# SLC16A8, Monocarboxylate transporter 3 in Homo sapiens [O95907]

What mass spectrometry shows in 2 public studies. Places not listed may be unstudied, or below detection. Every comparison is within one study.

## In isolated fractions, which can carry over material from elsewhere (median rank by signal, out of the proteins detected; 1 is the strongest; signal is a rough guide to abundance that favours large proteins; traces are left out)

• retinal pigment epithelium, mitochondria-enriched fraction  #930 of 4100 (1 study)

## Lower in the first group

• human induced pluripotent stem cell-derived retinal pigment epithelium monolayers | 12 h after enzymatic dissociation vs undissociated monolayer | 1.7x (n=3)
• human induced pluripotent stem cell-derived retinal pigment epithelium monolayers | 48 h after enzymatic dissociation vs undissociated monolayer | 2.6x (n=3)